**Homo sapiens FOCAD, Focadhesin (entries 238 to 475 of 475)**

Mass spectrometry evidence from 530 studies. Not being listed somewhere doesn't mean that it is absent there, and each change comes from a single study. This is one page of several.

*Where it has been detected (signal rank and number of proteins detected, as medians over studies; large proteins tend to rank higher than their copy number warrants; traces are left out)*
monocyte-derived mature dendritic cells: rank 2600 of 3900 (1 study)
lung: rank 4100 of 9800 (2 studies, 3500 to 4800)
colorectal tumor: rank 3700 of 8000 (2 studies, 2400 to 5100)
medulloblastoma: rank 3700 of 7700 (2 studies, 3000 to 4300)
liver: rank 3500 of 6900 (2 studies, 2600 to 4400)
HEK293T cells (Homo sapiens with Severe acute respiratory syndrome coronavirus 2): rank 3000 of 5200 (1 study)
iPSC-derived macrophages: rank 4000 of 9100 (1 study)
ovarian tumor: rank 3600 of 7300 (3 studies, 1100 to 4500)
articular chondrocytes: rank 3600 of 7200 (1 study)
RC-K8 cells: rank 3700 of 7800 (1 study)
MEL202 R625G-DEG cells: rank 3800 of 7900 (1 study)
HMy2.C1R cells: rank 3700 of 7700 (1 study)
HL-60 cells: rank 3200 of 5700 (3 studies, 2900 to 3300)
BE(2)-C cells: rank 3700 of 7400 (1 study)
hepatocytes: rank 3000 of 4800 (4 studies, 2400 to 3600)
KBM-7 cells: rank 3800 of 7500 (1 study)
skin organoid epidermis: rank 3600 of 7100 (1 study)
HAP1 cells: rank 3700 of 7100 (8 studies, middle half 2800 to 4300)
HFF-1 cells (Homo sapiens with Human betaherpesvirus 5): rank 3100 of 5100 (1 study)
esophagus: rank 3300 of 5900 (2 studies, 2900 to 3800)
coronary artery endothelial cells: rank 3000 of 4800 (1 study)
KCNR cells: rank 4100 of 8700 (1 study)
IMR-90 cells: rank 3800 of 7500 (1 study)
22Rv1 cells: rank 3500 of 6300 (4 studies, 3200 to 3800)
KM12SM cells: rank 3600 of 6700 (1 study)
bronchial epithelial cells: rank 3200 of 5500 (1 study)
pancreatic islets: rank 3400 of 5800 (2 studies, 3000 to 3800)
cerebral organoids: rank 3700 of 7200 (4 studies, 3100 to 4900)
cancer-associated fibroblasts: rank 3600 of 6700 (2 studies, 3100 to 4100)
SK-N-BE(2) cells (Homo sapiens with Human alphaherpesvirus 3): rank 3300 of 5600 (1 study)
mammary xenograft tumor (Homo sapiens with Mus musculus): rank 4000 of 8100 (1 study)
SH-SY5Y cells: rank 3900 of 7500 (11 studies, middle half 2300 to 4100)
bronchial epithelial cells (Homo sapiens with Severe acute respiratory syndrome coronavirus 2): rank 3300 of 5400 (1 study)
KURAMOCHI cells: rank 3200 of 5100 (1 study)
iPSC-derived retinal pigment epithelium: rank 3900 of 7600 (1 study)
colon goblet cells: rank 3700 of 6800 (1 study)
CD4+ T cells: rank 4000 of 7700 (2 studies, 3300 to 4600)
SK-OV-3 cells: rank 3100 of 4800 (1 study)
SW1990 cells: rank 3800 of 7000 (1 study)
CD34+ hematopoietic stem/progenitor cells: rank 3800 of 7000 (1 study)
iPSC-derived neurons: rank 3800 of 6800 (4 studies, 210 to 4500)
MCF10A cells: rank 3900 of 7300 (4 studies, 770 to 4400)
blood neutrophils: rank 3300 of 5000 (1 study)
glioma stem cells: rank 4200 of 8500 (2 studies, 3900 to 4600)
CD8+ CAR-T cells: rank 3700 of 6400 (1 study)
anterior lens capsule: rank 3400 of 5500 (1 study)
prefrontal cortex: rank 4300 of 8500 (1 study)
bladder cancer cell lines: rank 3200 of 4900 (1 study)
T-ALL cells: rank 4000 of 7500 (1 study)
differentiated neural progenitor cells: rank 3600 of 5900 (1 study)
HaCaT cells: rank 4400 of 9000 (2 studies, 4200 to 4600)
patient-derived tumoroids: rank 3800 of 6600 (1 study)
Hep3B2.1-7 cells: rank 3800 of 6600 (1 study)
iPSC-derived dopaminergic neurons: rank 4400 of 8800 (1 study)
mobilized peripheral blood CD34+ cells: rank 4300 of 8300 (1 study)
valve interstitial cells: rank 4100 of 7600 (1 study)
Hs 578T cells: rank 3500 of 5600 (2 studies, 3300 to 3800)
HEK293 Flp-In cells: rank 4300 of 8400 (1 study)
pancreatic neuroendocrine neoplasm: rank 4000 of 7000 (1 study)
AC16 cells: rank 3800 of 6500 (2 studies, 3500 to 4100)
intestinal epithelial cell monolayers: rank 3500 of 5500 (1 study)
SK-MEL-28 cells: rank 5000 of 11000 (1 study)
hCMEC/D3 cells: rank 3600 of 5500 (2 studies, 1800 to 5400)
kidney cortex: rank 3800 of 6200 (1 study)
AMO-1 cells: rank 3500 of 5300 (1 study)
IGROV1 cells: rank 3500 of 5200 (1 study)
HEK293 cells: rank 4200 of 7400 (22 studies, middle half 3200 to 4600)
DKFZ-BT40 cells: rank 3700 of 5600 (1 study)
aortic smooth muscle cells: rank 3500 of 5300 (1 study)
bronchial epithelial cells (Homo sapiens with Severe acute respiratory syndrome-related coronavirus): rank 3600 of 5400 (1 study)
HCT-15 cells: rank 3600 of 5400 (1 study)
TT cells: rank 4400 of 8100 (1 study)
myocardium: rank 3800 of 6000 (1 study)
NCI-H292 cells: rank 3800 of 6000 (1 study)
DKFZ-BT66 cells: rank 3700 of 5700 (1 study)
SNU-C5 cells (Homo sapiens with Escherichia coli): rank 4700 of 9100 (1 study)
EGI-1 cells: rank 3800 of 5800 (1 study)
U2OS cells: rank 4400 of 8000 (5 studies, 3200 to 5000)
BLM cells: rank 4400 of 7700 (1 study)
SW480 cells: rank 4400 of 7900 (5 studies, 3500 to 5200)
SK-N-BE(2) cells: rank 4000 of 6600 (2 studies, 3400 to 4700)
retinal pigment epithelium: rank 4200 of 7100 (1 study)
LM3 cells: rank 3700 of 5300 (1 study)
MCF-7 cells: rank 4300 of 7300 (12 studies, middle half 3900 to 4600)
pancreatic stroma: rank 3700 of 5300 (1 study)
HFFF-TERT fibroblasts (Homo sapiens with human cytomegalovirus): rank 4300 of 7300 (1 study)
fibroblasts (Homo sapiens with human cytomegalovirus): rank 4100 of 6600 (1 study)
HPAC cells: rank 4000 of 6100 (1 study)
peripheral blood mononuclear cells: rank 4000 of 6300 (1 study)
skin: rank 3700 of 5400 (1 study)
PANC-1 cells: rank 4700 of 8500 (2 studies, 3800 to 5600)
SCaBER cells: rank 3800 of 5400 (1 study)
QBI-293 cells: rank 4300 of 7000 (1 study)
Flp-In 293 cells: rank 4500 of 7700 (1 study)
LPS141 cells: rank 4200 of 6600 (1 study)
2-cell embryo: rank 4100 of 6100 (1 study)
NCI-H660 cells: rank 5100 of 9500 (1 study)
microglia: rank 4400 of 7200 (1 study)
transplanted colon organoids: rank 4300 of 6700 (1 study)
T-REx-293 cells: rank 4400 of 7100 (2 studies, 3600 to 5300)
SNU-C5 cells: rank 4700 of 8000 (1 study)
tumor: rank 4200 of 6200 (1 study)
trophectoderm-like cells: rank 4900 of 8600 (1 study)
Huh7 cells: rank 4600 of 7400 (6 studies, 3200 to 5200)
NCI-H2030 cells: rank 4200 of 6200 (1 study)
SK-MEL-2 cells: rank 4300 of 6600 (1 study)
liver spheroids: rank 4100 of 5900 (1 study)
fibroblasts: rank 4400 of 6800 (3 studies, 3000 to 4500)
jejunal enteroids: rank 4400 of 6700 (1 study)
HFFF2 cells (Homo sapiens with Human betaherpesvirus 5): rank 4400 of 6800 (1 study)
T47D cells: rank 4100 of 5900 (3 studies, 770 to 4300)
293T cells (Homo sapiens with Severe acute respiratory syndrome coronavirus 2): rank 4700 of 7600 (1 study)
1BR3-hTERT cells: rank 4600 of 7400 (1 study)
WM239A cells: rank 4500 of 7100 (1 study)
A431 cells: rank 4800 of 8000 (2 studies, 4700 to 4900)
293T cells: rank 4700 of 7600 (1 study)
Huh7 cells (Homo sapiens with Severe acute respiratory syndrome coronavirus 2): rank 4700 of 7600 (1 study)
HFFF2 cells: rank 4500 of 6700 (1 study)
SKOV3-IP1 cells: rank 4400 of 6300 (1 study)
PSN1 cells: rank 5200 of 8900 (1 study)
HaCaT cells (Homo sapiens with Human alphaherpesvirus 1): rank 4500 of 6600 (1 study)
cultured breast cell line: rank 4600 of 6900 (1 study)
COR-L24 cells: rank 5100 of 8500 (1 study)
SEM cells: rank 5000 of 8100 (1 study)
leukemic stem/progenitor cells: rank 5000 of 7800 (1 study)
KM12C cells: rank 4600 of 6800 (1 study)
Merkel cell carcinoma xenograft tumor (Homo sapiens with Mus musculus): rank 5800 of 11000 (1 study)
cancer cell lines: rank 4600 of 6600 (1 study)
prostate cancer organoids: rank 4700 of 7100 (1 study)
SK-MEL-147 cells: rank 5000 of 8000 (1 study)
OV231 cells: rank 4800 of 7200 (1 study)
MIA PaCa-2 cells: rank 5400 of 8600 (1 study)
liver metastasis: rank 4900 of 7000 (1 study)
Caco-2 cells (Homo sapiens with Severe acute respiratory syndrome coronavirus 2): rank 5100 of 7400 (1 study)
HMC3 cells: rank 5400 of 8200 (1 study)
KYSE-270 cells: rank 5700 of 8300 (1 study)

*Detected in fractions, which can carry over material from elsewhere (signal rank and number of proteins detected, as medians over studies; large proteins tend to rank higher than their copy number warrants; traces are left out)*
KE-37 cells, centrosomes: rank 320 of 3000 (1 study)
DiFi cells, extracellular nanoparticles: rank 360 of 1300 (1 study)
SHEP21N cells, membranes: rank 800 of 3200 (1 study)
metastatic melanoma tissue, extracellular vesicles: rank 1600 of 6000 (1 study)

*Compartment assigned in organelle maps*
cytosol: NCI-H1568 cells, NCI-H1975 cells, NCI-H2009 cells, NCI-H727 cells
nucleus (UniProt gives cell junction and focal adhesion): U2OS cells, CFBE41o- cells
cytosol, including cytoskeleton: HCC827 cells, MCF7 cells

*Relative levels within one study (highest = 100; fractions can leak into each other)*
thyroid cancer cells 100, kidney cancer cell lines 45, large intestine cancer cell lines 40, pleura cancer cell lines 39, down to autonomic ganglia cancer cell lines 15
CAL-51 cells 100, SUM149PT cells 95, MDA-MB-157 cells 82, T47D cells 71, down to MCF7 cells 55
liver sinusoidal endothelial cells 100, hepatic stellate cells 65, hepatocytes 17, Kupffer cells 7
NB4 cells 100, MM1 cells 90, ML-2 cells 80, ME-1 cells 79, down to HEL92.1.7 cells 5
CCRF-SB cells 100, COG-LL-356h cells 88, A3 cells 80, KARPAS-45 cells 77, down to COG-LL-394h cells 14
TT cells 100, COR-L24 cells 69, KYSE-270 cells 38
CAL-33 cells 100, Jurkat cells 86, HEK293T cells 75, SK-N-AS cells 45
white adipose tissue 100, stromal vascular fraction 3, adipocytes 2
K562 cells 100, Jurkat cells 88, BLM cells 83, A431 cells 73, down to NCI-H1975 cells 32
Panc 10.05 cells 100, SW1990 cells 57, HPAC cells 47, PANC-1 cells 20, down to AsPC-1 cells 15
ES-2 cells 100, NIH:OVCAR-3 cells 91, A2780 cells 61, KURAMOCHI cells 54, down to CaOV3 cells 8
fractions of neural stem cells: cytosol 100, whole 98, nucleus 45
fractions of HEK293T cells: REEP5-positive ER membrane vesicles 100, whole 69, microsomes 51

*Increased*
human 22Rv1 prostate cancer cells vs human RWPE-1 benign prostate epithelial cells | 22Rv1 prostate cancer cells vs benign RWPE-1 cells, both in MEM | 1.5x (n=3)
human A1847 ovarian cancer cells | thalidomide-degrader-resistant vs parental | 1.7x (n=4)
primary B cells isolated from human peripheral blood and cultured | EBV infection (2 days) vs uninfected | 1.6x (n=3)
primary B cells isolated from human peripheral blood and cultured | EBV infection (4 days) vs uninfected | 2.9x (n=3)
primary B cells isolated from human peripheral blood and cultured | EBV infection (7 days) vs uninfected | 3.5x (n=3)
primary B cells isolated from human peripheral blood and cultured | EBV infection (14 days) vs uninfected | 3.8x (n=3)
primary B cells isolated from human peripheral blood and cultured | EBV infection (28 days) vs uninfected | 3.7x (n=3)
cultured human bone marrow mesenchymal stem cells | anoxia vs 20% oxygen | 2.3x (n=3)
cultured human bone marrow mesenchymal stem cells | ischemia vs 20% oxygen | 2.1x (n=3)
surgically resected breast tissue from patients with triple-negative breast cancer | triple-negative breast tumor vs matched adjacent non-tumor tissue | 1.5x (n=9)
human hTERT RPE-1 retinal pigment epithelial cells | ionizing radiation-induced senescence vs proliferating cells | 1.6x (n=4)
human hiPSC-derived Ngn2-induced neurons vs human hiPSCs | Ngn2-induced neurons (18 days) vs hiPSCs | 1.9x (n=2)
human K029A melanoma cells | chronic BRAF-inhibitor resistant vs parental, both DMSO-treated | 2.1x (n=3)
liver tissue from patients with hepatocellular carcinoma | hepatocellular carcinoma tumor vs adjacent non-tumor tissue | 2.2x (n=124)
human LNCaP prostate cancer cells vs human RWPE-1 benign prostate epithelial cells | LNCaP prostate cancer cells vs benign RWPE-1 cells, both in MEM | 1.6x (n=3)
primary human myotubes differentiated in culture from skeletal muscle myoblasts in serum-free medium | IGF1 supplementation vs none, day 9 of differentiation | 1.5x (n=4)
primary human myotubes differentiated in culture from skeletal muscle myoblasts in serum-free medium | IGF1 supplementation vs none, day 10 of differentiation | 1.5x (n=4)
human PC3 prostate cancer cells vs human RWPE-1 benign prostate epithelial cells | PC3 prostate cancer cells vs benign RWPE-1 cells, both in MEM | 1.9x (n=3)
human SNU-C5 colorectal cancer cells | EPEC-2 infection (2 h) vs uninfected | 1.6x (n=2)
human SNU-C5 colorectal cancer cells | EPEC-1 TirAA infection (2 h) vs uninfected | 1.8x (n=2)
human SW620 colorectal adenocarcinoma cells vs human SW480 colorectal adenocarcinoma cells | SW620 vs SW480 cells | 1.3x (n=3)
culture supernatant of human THP-1 cells | TNF plus cycloheximide (24 h) vs before treatment | 2.1x (n=4)
human naive pluripotent stem cells differentiated in 2D culture toward trophectoderm | 2% DMSO vs N2B27 medium without DMSO | 1.7x

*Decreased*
BRAF-inhibitor-resistant human A375R melanoma cells selected with PLX4032 vs human A375 melanoma cells | BRAF-inhibitor-resistant A375R vs parental A375, both DMSO-treated | 1.6x (n=4)
primary human brain astrocytes cultured from healthy cortical tissue | SARS-CoV-2 infection vs mock | 1.3x (n=3)
primary human brain astrocytes cultured from healthy cortical tissue | HIV-1 and SARS-CoV-2 co-infection vs mock | 1.6x (n=3)
10-week cortical organoids differentiated from human induced pluripotent stem cells vs human induced pluripotent stem cells (UCLiOO017-A-1 line) | cortical organoids (BrainPhys medium) vs undifferentiated iPSCs | 2.2x (n=3)
human neocortex-derived neuroepithelial stem cell cultures | 30 days of differentiation vs undifferentiated stem cells | 1.8x (n=3)
human neocortex-derived neuroepithelial stem cell cultures | 90 days of differentiation vs undifferentiated stem cells | 1.7x (n=3)
human neocortex-derived neuroepithelial stem cell cultures | 120 days of differentiation vs undifferentiated stem cells | 1.7x (n=2)
conditioned medium of human DiFi colorectal cancer cells | 3D bioreactor vs 2D plate culture, exomeres | 9.9x (n=3)
microdissected parenchymal regions of pancreas from pancreatic ductal adenocarcinoma patients | neoplastic parenchyma vs histologically healthy acinar parenchyma | 3.3x (n=9)
human HCT116 colon cancer cells | 40 µM berberine vs DMSO control | quantified only in control (n=3, technical repeats)
human HFF-1 foreskin fibroblasts | HCMV infection (72 h) vs mock, in wild-type cells | 1.5x (n=4)
human HMC3 microglial cells | narciclasine (24 h) vs DMSO | 2.1x (n=3)
human HMC3 microglial cells | Torin2 (24 h) vs DMSO | 2x (n=3)
proliferative early-passage human IMR90 lung fibroblasts | DMAG-17 (3 days) vs untreated | 1.7x (n=3)
human Ff-I01 iPSCs differentiated into hepatocyte-like cells in 2D culture | day 4 of differentiation vs day 0 iPSCs | 1.6x (n=2)
human Ff-I01 iPSCs differentiated into hepatocyte-like cells in 2D culture | day 7 of differentiation vs day 0 iPSCs | 2.9x (n=3)
human Ff-I01 iPSCs differentiated into hepatocyte-like cells in 2D culture | day 9 of differentiation vs day 0 iPSCs | 2.2x (n=3)
human Ff-I01 iPSCs differentiated into hepatocyte-like cells in 2D culture | day 11 of differentiation vs day 0 iPSCs | 1.8x (n=3); this study has 3 more such comparisons
human jejunal enteroids derived from adult stem cells | basal-out suspension culture vs Matrigel culture, both in differentiation medium for 6 days | 2.1x (n=4)
human MCF7 breast cancer cells | long-term estrogen-deprived (LTED) vs parental, both serum-starved and unstimulated | 1.8x (n=3)
human MCF7 breast cancer cells | tamoxifen-resistant (TAMR) vs parental, both serum-starved and unstimulated | 1.7x (n=3)
human MCF7 breast cancer cells | long-term estrogen-deprived (LTED) cells in their own estrogen-free medium vs parental cells in normal medium | 1.7x (n=3)
human MCF7 breast cancer cells | tamoxifen-resistant (TAMR) cells with 4-hydroxytamoxifen vs parental cells in normal medium | 1.8x (n=3)
human MCF7 breast cancer cells | long-term estrogen deprivation vs parental regular medium | 1.8x (n=3)
human OE33 oesophageal adenocarcinoma cells | radioresistant OE33R vs parental radiosensitive OE33P | 1.7x (n=4)
formalin-fixed paraffin-embedded pancreas tissue from people | acinar cell carcinoma vs normal | 2x (n=9)
formalin-fixed paraffin-embedded pancreas tissue from people | pancreatoblastoma vs normal | 2.2x (n=9)
formalin-fixed paraffin-embedded pancreas tissue from people | pancreatic ductal adenocarcinoma vs normal | 2x (n=9)
human PaTu-8902 pancreatic cancer cells | 500 nM brequinar (7 days) vs DMSO | 1.8x (n=3)
human PaTu-8902 pancreatic cancer cells | 5 uM brequinar (7 days) vs DMSO | 1.6x (n=3)
human SEM B-cell acute lymphoblastic leukemia cells carrying an auxin-inducible degron on CTCF | CTCF degradation by IAA (48 h) vs untreated | 1.5x (n=3)

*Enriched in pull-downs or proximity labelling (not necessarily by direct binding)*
streptavidin pull-downs of biotinylated proteins from human HEK293 Flp-In cells expressing TurboID-RNF10 vs streptavidin pull-downs of biotinylated proteins from human HEK293 Flp-In cells expressing TurboID-eGFP | TurboID-RNF10 (24 h) pull-down vs TurboID-eGFP (6 h induction) pull-down | 3x (n=3)
anti-GFP co-IPs from human HEK293T cells expressing eGFP-tagged proteins | wild-type eGFP-FUS co-IP vs FLAG-eGFP control co-IP | 23x (n=3)
anti-GFP co-IPs from human HEK293T cells expressing eGFP-tagged proteins | P525L eGFP-FUS co-IP vs FLAG-eGFP control co-IP | 19x (n=3)
StrepII pull-downs from human HEK293T cells | StrepII-GIGYF2 pull-down with RNase A vs mock transfection beads | 3.9x (n=3)
streptavidin pull-downs of biotinylated proteins from human HEK293T cells expressing BirA fusions | BirA-SMN vs BirA alone | 6.4x (n=3)
anti-FLAG pull-downs from human HEK293T cells expressing dCas9 and a CXCR4-targeting gRNA | MCP-HSF1-VIRF2 pull-down vs unfused MCP pull-down | 12x (n=4)
anti-FLAG pull-downs from human HEK293T cells expressing dCas9 and a CXCR4-targeting gRNA | MCP-VIRF2-HSF1 pull-down vs unfused MCP pull-down | 12x (n=4)
anti-FLAG pull-downs from human HEK293T cells expressing dCas9 and a CXCR4-targeting gRNA | MCP-MLLx3-HSF1 pull-down vs unfused MCP pull-down | 11x (n=4)
anti-FLAG pull-downs from human HEK293T cells expressing dCas9 and a CXCR4-targeting gRNA | MCP-HSF1-BEL1 pull-down vs unfused MCP pull-down | 4.8x (n=4); this study has 4 more such comparisons
anti-FLAG pull-downs from human HKE3 cells | FLAG-BGRL pull-down vs empty vector | 3.6x (n=8)

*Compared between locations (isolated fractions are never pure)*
Homo sapiens CD4+ T cells | nucleus vs cytosol, resting cells | 3x lower (n=3)
Homo sapiens CD4+ T cells | membrane/organelle fraction vs cytosol, resting cells | 2.5x lower (n=3)
conditioned medium of human DiFi colorectal cancer cells | exomeres vs extracellular vesicle pellet, 2D culture | 5.2x higher (n=3)
conditioned medium of human DiFi colorectal cancer cells | supermeres vs extracellular vesicle pellet, 3D culture | quantified only in EV pellet 3D (n=3)
Homo sapiens | fibroblasts vs iPSCs | 1.6x higher (n=3)
Homo sapiens | foreskin fibroblasts vs H9 embryonic stem cells | 1.4x higher (n=3)
Homo sapiens | foreskin fibroblasts vs HS980 embryonic stem cells | 1.5x higher (n=3)
Homo sapiens | immortalized HCMEC/D3 cells vs primary HBMVEC | 2.3x lower (n=3)
human HEK293T cells expressing cleavable epitope-tagged REEP5 | microsomes vs cell lysate | 1.3x lower (n=3)
human HEK293T cells expressing cleavable epitope-tagged SEC61b | microsomes vs cell lysate | 1.5x lower (n=3)
Homo sapiens | hepatic stellate cells vs hepatocytes | 3.6x higher (n=3)
Homo sapiens | HUVECs vs iPSCs | 2.1x higher (n=3)
Homo sapiens | KURAMOCHI vs NIHOVCAR3 cells | 1.6x lower (n=6)
Homo sapiens | liver sinusoidal endothelial cells vs hepatocytes | 5.7x higher (n=3)
human neural stem cells | nucleus vs whole cell input | 1.9x lower (n=4)
human neural stem cells | nucleus vs cytosol | 2x lower (n=4)
Homo sapiens | islets vs exocrine tissue, non-pregnant | 1.6x lower (n=6)
human SW620 colorectal cancer cells | small extracellular vesicles vs cell lysate | quantified only in SW620 sEV (n=3)